# ARHGEF15, Rho guanine nucleotide exchange factor 15 in Homo sapiens [O94989]

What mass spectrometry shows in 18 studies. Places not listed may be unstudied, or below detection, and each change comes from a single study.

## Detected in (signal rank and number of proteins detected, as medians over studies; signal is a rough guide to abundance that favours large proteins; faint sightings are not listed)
* HPNE cells | no. 1200 of 4900 (1 study)
* HPAF-II cells | no. 1600 of 4900 (1 study)
* Capan-2 cells | no. 1800 of 4900 (1 study)
* endothelial cells | no. 2300 of 4300 (1 study)
* endothelial colony forming cells | no. 3300 of 8300 (1 study)
* lung endothelial cells | no. 3400 of 8500 (1 study)
* blood outgrowth endothelial cells | no. 3400 of 8300 (1 study)
* kidney endothelial cells | no. 3500 of 8500 (1 study)
* brain microvascular endothelial cells | no. 3100 of 6500 (2 studies, 2700 to 3500)
* umbilical vein endothelial cells | no. 3000 of 5900 (3 studies, 2800 to 3800)
* liver sinusoidal endothelial cells | no. 3300 of 6800 (1 study)
* cardiac endothelial cells | no. 3700 of 8400 (1 study)
* HUVEC | no. 4000 of 8500 (3 studies, 2300 to 5500)
* brain endothelial cells | no. 4000 of 8500 (1 study)
* liver endothelial cells | no. 4100 of 8400 (1 study)
* aortic endothelial cells | no. 4200 of 8600 (1 study)
* dermal lymphatic endothelial cells | no. 3200 of 4600 (1 study)
* dermal microvascular endothelial cells | no. 4100 of 6500 (1 study)
* iPSC-derived endothelial cells | no. 4600 of 6700 (1 study)

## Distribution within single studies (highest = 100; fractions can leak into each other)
* liver sinusoidal endothelial cells 100, Kupffer cells 3
* HUVEC 100, iPSC-derived endothelial cells 14

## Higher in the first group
* day 4 of differentiation vs day 0 iPSCs [human Ff-I01 iPSCs differentiated into hepatocyte-like cells in 2D culture]: 9.3× (n=2)
* day 7 of differentiation vs day 0 iPSCs [human Ff-I01 iPSCs differentiated into hepatocyte-like cells in 2D culture]: 6.1× (n=3)
* day 9 of differentiation vs day 0 iPSCs [human Ff-I01 iPSCs differentiated into hepatocyte-like cells in 2D culture]: 3.7× (n=3)
* day 11 of differentiation vs day 0 iPSCs [human Ff-I01 iPSCs differentiated into hepatocyte-like cells in 2D culture]: 1.7× (n=3)
* laminar shear stress vs static [human umbilical vein endothelial cells (HUVEC) cultured under flow or static conditions]: 1.7× (n=4)

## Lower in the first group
* triple-negative breast tumor vs matched adjacent non-tumor tissue [surgically resected breast tissue from patients with triple-negative breast cancer]: 4× (n=9)
* lung tumor vs normal tumor-adjacent tissue [lung tissue of non-small cell lung cancer patients]: 2.8× (n=25)

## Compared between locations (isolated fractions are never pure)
* cultured fibroblasts vs cultured keratinocytes [Homo sapiens]: 4× higher (n=5)
* immortalized HCMEC/D3 cells vs primary HBMVEC [Homo sapiens]: 3.8× lower (n=3)